**Polar metabolites in non-diseased adult human right ventricular myocardium (second targeted panel)**

This material is right ventricular lateral wall from donor hearts that showed no disease on histology but could not be transplanted. It was taken during surgery and frozen immediately. Aqueous metabolites were measured with a targeted multiple-reaction-monitoring assay run on an amide column. The right ventricle works against lower pressure than the left and differs from it in development and metabolism.

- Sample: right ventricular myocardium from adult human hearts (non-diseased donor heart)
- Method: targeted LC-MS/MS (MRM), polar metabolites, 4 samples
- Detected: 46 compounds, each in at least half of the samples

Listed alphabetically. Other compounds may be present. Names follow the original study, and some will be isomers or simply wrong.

- 2-Hydroxy-2-methylbutyric acid
- 2-Hydroxyglutaric acid
- 3-Methyl-2-oxobutanoic acid
- 3-Phosphoglyceric acid
- 4-Aminobenzoic acid
- Acetyl-CoA
- ADP
- Argininosuccinic acid
- ATP
- Biotin
- Cholesterol sulfate
- Citraconic acid
- Deoxycholic acid
- Erythrose 4-phosphate
- Fructose 1,6-bisphosphate
- Fructose 6-phosphate
- Glucose
- Glucose 6-phosphate
- Glutathione
- Glyceraldehyde
- Glyceraldehyde 3-phosphate
- Guanidoacetic acid
- Homocysteic acid
- Hydroxyisocaproic acid
- Inosine
- Isocitric acid
- Kynurenine
- Lactic acid
- Malonic acid
- Malonyl-CoA
- Mevalonic acid
- N-Acetylalanine
- N-Carbamoylaspartic acid
- Nicotinamide
- Oxaloacetic acid
- Phenyllactic acid
- Pyroglutamic acid
- S-Adenosylhomocysteine
- Succinic acid
- Taurodeoxycholic acid
- Thiamine pyrophosphate
- Thymidine
- UDP
- Uracil
- Xanthosine
- Xanthurenic acid

Many of the compounds are intermediates of glycolysis, the pentose phosphate pathway and the citric acid cycle, together with adenine nucleotides and the coenzyme A esters acetyl-CoA and malonyl-CoA, which feed fatty acid synthesis. The bile acids deoxycholic and taurodeoxycholic acid are not made in the heart and probably reflect blood in the tissue.